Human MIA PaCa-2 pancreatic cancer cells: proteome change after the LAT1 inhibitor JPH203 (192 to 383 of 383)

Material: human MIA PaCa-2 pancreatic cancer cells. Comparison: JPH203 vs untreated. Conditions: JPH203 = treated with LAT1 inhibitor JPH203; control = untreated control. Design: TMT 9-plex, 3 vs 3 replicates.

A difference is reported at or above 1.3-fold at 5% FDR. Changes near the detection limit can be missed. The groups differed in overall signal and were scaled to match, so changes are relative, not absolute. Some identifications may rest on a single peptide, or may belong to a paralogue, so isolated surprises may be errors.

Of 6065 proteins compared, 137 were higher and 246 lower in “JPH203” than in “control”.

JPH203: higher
  MKI67 FHA domain-interacting nucleolar phosphoprotein (NIFK)	1.3-fold, q=0.0007
  Stress-70 protein, mitochondrial (HSPA9)	1.3-fold, q=0.0004
  YTH domain-containing protein 1 (YTHDC1)	1.3-fold, q=0.0009
  Mediator of RNA polymerase II transcription subunit 12 (MED12)	1.3-fold, q=0.002
  Large ribosomal subunit protein uL14m (MRPL14)	1.3-fold, q=0.002
  Cytochrome b-c1 complex subunit 8 (UQCRQ)	1.3-fold, q=0.0009
  Zinc finger CCHC domain-containing protein 8 (ZCCHC8)	1.3-fold, q=0.0002
  Ribosomal RNA-processing protein 8 (RRP8)	1.3-fold, q=0.003
  [Pyruvate dehydrogenase [acetyl-transferring]]-phosphatase 1, mitochondrial (PDP1)	1.3-fold, q=0.04
  ATP synthase F(0) complex subunit 8 (MT-ATP8)	1.3-fold, q=0.009
  Growth hormone-inducible transmembrane protein (GHITM)	1.3-fold, q=0.0008
  Ras-related protein Rab-32 (RAB32)	1.3-fold, q=0.0007
  Phosphatidylinositol N-acetylglucosaminyltransferase subunit A (PIGA)	1.3-fold, q=0.02
  Membrane cofactor protein (CD46)	1.3-fold, q=0.002
  rRNA-processing protein FCF1 homolog (FCF1)	1.3-fold, q=0.01
  Mitochondrial inner membrane m-AAA protease component AFG3L2 (AFG3L2)	1.3-fold, q=0.0002
  Guanine nucleotide-binding protein-like 3 (GNL3)	1.3-fold, q=0.002
  3-ketoacyl-CoA thiolase, mitochondrial (ACAA2)	1.3-fold, q=0.0004
  Heme oxygenase 1 (HMOX1)	1.3-fold, q=0.001
  Cytochrome c oxidase subunit 7A2, mitochondrial (COX7A2)	1.3-fold, q=0.01
  60S ribosome subunit biogenesis protein NIP7 homolog (NIP7)	1.3-fold, q=0.008
  KRR1 small subunit processome component homolog (KRR1)	1.3-fold, q=0.0004
  ETS translocation variant 1 (ETV1)	1.3-fold, q=0.05
  Heterogeneous nuclear ribonucleoprotein Q (SYNCRIP)	1.3-fold, q=0.02
  Histone H4 (H4C1)	1.3-fold, q=0.0006
  Large ribosomal subunit protein mL63 (MRPL57)	1.3-fold, q=0.006
  Heterogeneous nuclear ribonucleoprotein H3 (HNRNPH3)	1.3-fold, q=0.0007
  Cytochrome c oxidase subunit 6C (COX6C)	1.3-fold, q=0.03
  NADH dehydrogenase [ubiquinone] 1 subunit C2 (NDUFC2)	1.3-fold, q=0.001
  Essential MCU regulator, mitochondrial (SMDT1)	1.3-fold, q=0.003
  Cytochrome c oxidase subunit 2 (MT-CO2)	1.3-fold, q=0.004
  Nucleolus and neural progenitor protein (NEPRO)	1.3-fold, q=0.01
  Urokinase plasminogen activator surface receptor (PLAUR)	1.3-fold, q=0.008
  Translocator protein (TSPO)	1.3-fold, q=0.003
  Glutamate receptor ionotropic, delta-2 (GRID2)	1.3-fold, q=0.03
  H/ACA ribonucleoprotein complex subunit DKC1 (DKC1)	1.3-fold, q=0.0004
  Adenylate kinase 2, mitochondrial (AK2)	1.3-fold, q=0.001
  Pyrroline-5-carboxylate reductase 1, mitochondrial (PYCR1)	1.3-fold, q=0.0007
  Adenosine 5'-monophosphoramidase HINT2 (HINT2)	1.3-fold, q=0.003
  Large ribosomal subunit protein uL30m (MRPL30)	1.3-fold, q=0.005
  PRA1 family protein 2 (PRAF2)	1.3-fold, q=0.002
  Myb-binding protein 1A (MYBBP1A)	1.3-fold, q=0.0004

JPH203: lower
  Deoxyhypusine hydroxylase (DOHH)	1.5-fold, q=0.001
  Disabled homolog 2-interacting protein (DAB2IP)	1.5-fold, q=0.02
  cAMP-dependent protein kinase type I-beta regulatory subunit (PRKAR1B)	1.5-fold, q=0.003
  Nitric oxide synthase-interacting protein (NOSIP)	1.5-fold, q=0.0002
  Tropomyosin beta chain (TPM2)	1.5-fold, q=0.0009
  Ubiquitin-conjugating enzyme E2 E3 (UBE2E3)	1.5-fold, q=0.0009
  Centromere protein M (CENPM)	1.5-fold, q=0.02
  Protein ECT2 (ECT2)	1.5-fold, q=0.0002
  Hyaluronan mediated motility receptor (HMMR)	1.5-fold, q=9e-05
  E3 ubiquitin-protein ligase RNF14 (RNF14)	1.5-fold, q=0.03
  Kinesin-like protein KIF20B (KIF20B)	1.5-fold, q=0.0006
  Angiogenic factor with G patch and FHA domains 1 (AGGF1)	1.5-fold, q=0.009
  Cyclin-dependent kinase 2 (CDK2)	1.5-fold, q=0.005
  Cytoplasmic tRNA 2-thiolation protein 2 (CTU2)	1.5-fold, q=0.01
  Cell division cycle-associated protein 7 (CDCA7)	1.5-fold, q=0.002
  Denticleless protein homolog (DTL)	1.5-fold, q=0.01
  Immortalization up-regulated protein (IMUP)	1.5-fold, q=0.04
  Protein farnesyltransferase subunit beta (FNTB)	1.5-fold, q=0.01
  Dihydrofolate reductase (DHFR)	1.5-fold, q=0.0003
  Myosin regulatory light polypeptide 9 (MYL9)	1.5-fold, q=0.005
  DNA ligase 1 (LIG1)	1.5-fold, q=0.0004
  DnaJ homolog subfamily A member 1 (DNAJA1)	1.5-fold, q=8e-05
  Outer kinetochore KNL1 complex subunit KNL1 (KNL1)	1.5-fold, q=0.003
  Importin-8 (IPO8)	1.5-fold, q=0.001
  Probable RNA polymerase II nuclear localization protein SLC7A6OS (SLC7A6OS)	1.5-fold, q=0.03
  Uncharacterized protein CXorf38 (CXorf38)	1.5-fold, q=0.01
  Protein THEMIS2 (THEMIS2)	1.4-fold, q=0.03
  Polyadenylate-binding protein-interacting protein 2 (PAIP2)	1.4-fold, q=0.003
  DNA repair protein SWI5 homolog (SWI5)	1.4-fold, q=0.04
  FAS-associated death domain protein (FADD)	1.4-fold, q=0.009
  Cell division cycle-associated protein 3 (CDCA3)	1.4-fold, q=0.0004
  Targeting protein for Xklp2 (TPX2)	1.4-fold, q=0.0003
  Kinetochore protein Spc24 (SPC24)	1.4-fold, q=0.0005
  Ribonucleoside-diphosphate reductase large subunit (RRM1)	1.4-fold, q=8e-05
  Serine/threonine-protein kinase LATS1 (LATS1)	1.4-fold, q=0.005
  Beta-catenin-interacting protein 1 (CTNNBIP1)	1.4-fold, q=0.01
  Protein S100-A4 (S100A4)	1.4-fold, q=0.0003
  Centrin-3 (CETN3)	1.4-fold, q=0.01
  BLOC-2 complex member HPS5 (HPS5)	1.4-fold, q=0.005
  Nuclear distribution protein nudE homolog 1 (NDE1)	1.4-fold, q=0.005
  Beta-parvin (PARVB)	1.4-fold, q=0.001
  HAUS augmin-like complex subunit 7 (HAUS7)	1.4-fold, q=0.03
  CD320 antigen (CD320)	1.4-fold, q=0.0009
  Protein Churchill (CHURC1)	1.4-fold, q=0.01
  Deoxyuridine 5'-triphosphate nucleotidohydrolase, mitochondrial (DUT)	1.4-fold, q=0.0005
  Coiled-coil domain-containing protein 85C (CCDC85C)	1.4-fold, q=0.03
  Protein SLFN14 (SLFN14)	1.4-fold, q=0.002
  Proliferation marker protein Ki-67 (MKI67)	1.4-fold, q=0.0001
  Protein Mis18-alpha (MIS18A)	1.4-fold, q=0.0003
  Cyanocobalamin reductase / alkylcobalamin dealkylase (MMACHC)	1.4-fold, q=0.003
  Spindle and kinetochore-associated protein 3 (SKA3)	1.4-fold, q=0.002
  Male-enhanced antigen 1 (MEA1)	1.4-fold, q=0.001
  CUE domain-containing protein 2 (CUEDC2)	1.4-fold, q=0.003
  Intraflagellar transport protein 25 homolog (IFT25)	1.4-fold, q=0.002
  Protein FAM98C (FAM98C)	1.4-fold, q=0.05
  Translationally-controlled tumor protein (TPT1)	1.4-fold, q=0.0002
  Transmembrane 4 L6 family member 18 (TM4SF18)	1.4-fold, q=0.002
  Tubulin epsilon and delta complex protein 1 (TEDC1)	1.4-fold, q=0.02
  DNA polymerase epsilon catalytic subunit A (POLE)	1.4-fold, q=0.0008
  Ubiquitin-conjugating enzyme E2 S (UBE2S)	1.4-fold, q=0.0005
  Collagen alpha-2(I) chain (COL1A2)	1.4-fold, q=0.004
  Axin-1 (AXIN1)	1.4-fold, q=0.03
  RAC-alpha serine/threonine-protein kinase (AKT1)	1.4-fold, q=0.001
  Condensin complex subunit 1 (NCAPD2)	1.4-fold, q=0.0002
  Small EDRK-rich factor 2 (SERF2)	1.4-fold, q=0.02
  Macrophage migration inhibitory factor (MIF)	1.4-fold, q=0.003
  Jupiter microtubule associated homolog 1 (JPT1)	1.4-fold, q=0.0004
  Fanconi anemia group D2 protein (FANCD2)	1.4-fold, q=0.05
  Sorting nexin-17 (SNX17)	1.4-fold, q=0.003
  RAC-beta serine/threonine-protein kinase (AKT2)	1.4-fold, q=0.02
  Elongator complex protein 4 (ELP4)	1.4-fold, q=0.04
  N-alpha-acetyltransferase 40 (NAA40)	1.4-fold, q=0.003
  Mitogen-activated protein kinase kinase kinase kinase 2 (MAP4K2)	1.4-fold, q=0.04
  Serine/threonine-protein phosphatase 6 regulatory ankyrin repeat subunit C (ANKRD52)	1.4-fold, q=0.01
  TRPM8 channel-associated factor 1 (TCAF1)	1.4-fold, q=0.002
  Cell division cycle 7-related protein kinase (CDC7)	1.4-fold, q=0.02
  TIMELESS-interacting protein (TIPIN)	1.4-fold, q=0.01
  E3 ubiquitin-protein ligase SHPRH (SHPRH)	1.4-fold, q=0.03
  Geranylgeranyl transferase type-2 subunit beta (RABGGTB)	1.4-fold, q=0.0002
  DNA replication complex GINS protein PSF3 (GINS3)	1.4-fold, q=0.0009
  Proliferating cell nuclear antigen (PCNA)	1.4-fold, q=0.0003
  Transcription factor BTF3 (BTF3)	1.4-fold, q=0.0003
  HAUS augmin-like complex subunit 5 (HAUS5)	1.4-fold, q=0.004
  Borealin (CDCA8)	1.4-fold, q=0.0007
  Large ribosomal subunit protein mL52 (MRPL52)	1.4-fold, q=0.05
  Charged multivesicular body protein 1a (CHMP1A)	1.4-fold, q=0.001
  Sodium-dependent phosphate transport protein 2C (SLC34A3)	1.4-fold, q=0.01
  Acireductone dioxygenase (ADI1)	1.4-fold, q=0.0004
  Protein arginine N-methyltransferase 7 (PRMT7)	1.4-fold, q=0.005
  Aldo-keto reductase family 1 member B1 (AKR1B1)	1.4-fold, q=0.005
  Unconventional myosin-Ie (MYO1E)	1.4-fold, q=0.006
  Translation initiation factor eIF2 assembly protein (CDC123)	1.4-fold, q=0.03
  Thioredoxin domain-containing protein 9 (TXNDC9)	1.4-fold, q=0.001
  ADP-ribosylation factor-like protein 3 (ARL3)	1.3-fold, q=0.0006
  COMM domain-containing protein 6 (COMMD6)	1.3-fold, q=0.03
  Disco-interacting protein 2 homolog A (DIP2A)	1.3-fold, q=0.03
  ATP-dependent RNA helicase DDX19A (DDX19A)	1.3-fold, q=0.01
  Protein S100-A13 (S100A13)	1.3-fold, q=0.0009
  Telomere length regulation protein TEL2 homolog (TELO2)	1.3-fold, q=0.001
  Inner centromere protein (INCENP)	1.3-fold, q=0.01
  Myosin light chain kinase 3 (MYLK3)	1.3-fold, q=0.01
  Heat shock 70 kDa protein 6 (HSPA6)	1.3-fold, q=0.03
  Fanconi anemia group G protein (FANCG)	1.3-fold, q=0.006
  Phosphofurin acidic cluster sorting protein 1 (PACS1)	1.3-fold, q=0.02
  La-related protein 1B (LARP1B)	1.3-fold, q=0.03
  Poly(rC)-binding protein 4 (PCBP4)	1.3-fold, q=0.04
  Muskelin (MKLN1)	1.3-fold, q=0.007
  OTU domain-containing protein 5 (OTUD5)	1.3-fold, q=0.008
  WD repeat-containing protein 62 (WDR62)	1.3-fold, q=0.002
  Methylated-DNA--protein-cysteine methyltransferase (MGMT)	1.3-fold, q=0.004
  Putative nucleoside diphosphate kinase (NME2P1)	1.3-fold, q=0.03
  Trafficking protein particle complex subunit 3 (TRAPPC3)	1.3-fold, q=0.0003
  Nucleolar and spindle-associated protein 1 (NUSAP1)	1.3-fold, q=0.02
  Structural maintenance of chromosomes protein 4 (SMC4)	1.3-fold, q=0.0002
  Intracellular hyaluronan-binding protein 4 (HABP4)	1.3-fold, q=0.02
  Microtubule cross-linking factor 2 (MTCL2)	1.3-fold, q=0.003
  Integrator complex assembly factor BRAT1 (BRAT1)	1.3-fold, q=0.0007
  Myomesin-1 (MYOM1)	1.3-fold, q=0.002
  Acylphosphatase-1 (ACYP1)	1.3-fold, q=0.002
  Dual specificity mitogen-activated protein kinase kinase 2 (MAP2K2)	1.3-fold, q=0.0004
  F-box only protein 2 (FBXO2)	1.3-fold, q=0.01
  Angio-associated migratory cell protein (AAMP)	1.3-fold, q=0.001
  HAUS augmin-like complex subunit 1 (HAUS1)	1.3-fold, q=0.004
  Fatty acid synthase (FASN)	1.3-fold, q=0.0002
  Coiled-coil domain-containing protein 43 (CCDC43)	1.3-fold, q=0.0009
  Fas apoptotic inhibitory molecule 1 (FAIM)	1.3-fold, q=0.01
  WW domain-binding protein 2 (WBP2)	1.3-fold, q=0.002
  GPN-loop GTPase 1 (GPN1)	1.3-fold, q=0.003
  DNA-binding protein inhibitor ID-1 (ID1)	1.3-fold, q=0.03
  Pirin (PIR)	1.3-fold, q=0.006
  Glutathione S-transferase Mu 3 (GSTM3)	1.3-fold, q=0.0008
  DENN domain-containing protein 5B (DENND5B)	1.3-fold, q=0.003
  Small kinetochore-associated protein (KNSTRN)	1.3-fold, q=0.004
  Twisted gastrulation protein homolog 1 (TWSG1)	1.3-fold, q=0.02
  Up-regulator of cell proliferation (URGCP)	1.3-fold, q=0.003
  Pleckstrin homology-like domain family B member 1 (PHLDB1)	1.3-fold, q=0.0007
  Citron Rho-interacting kinase (CIT)	1.3-fold, q=0.0003
  Transport and Golgi organization protein 6 homolog (TANGO6)	1.3-fold, q=0.0009
  DNA repair protein RAD51 homolog 4 (RAD51D)	1.3-fold, q=0.05
  Tubulin-specific chaperone A (TBCA)	1.3-fold, q=0.0007
  RNA polymerase I-specific transcription initiation factor RRN3 (RRN3)	1.3-fold, q=0.03
  Protein timeless homolog (TIMELESS)	1.3-fold, q=0.04
  AP-5 complex subunit zeta-1 (AP5Z1)	1.3-fold, q=0.04
  Golgi phosphoprotein 3-like (GOLPH3L)	1.3-fold, q=0.004
  Chromosome-associated kinesin KIF4A (KIF4A)	1.3-fold, q=0.0003
  Nucleotide triphosphate diphosphatase NUDT15 (NUDT15)	1.3-fold, q=0.02
  Growth factor receptor-bound protein 2 (GRB2)	1.3-fold, q=0.0005
  cAMP-dependent protein kinase type I-alpha regulatory subunit (PRKAR1A)	1.3-fold, q=0.0003
  Cerebellar degeneration-related protein 2-like (CDR2L)	1.3-fold, q=0.03
  Ubiquitin-conjugating enzyme E2 R1 (CDC34)	1.3-fold, q=0.02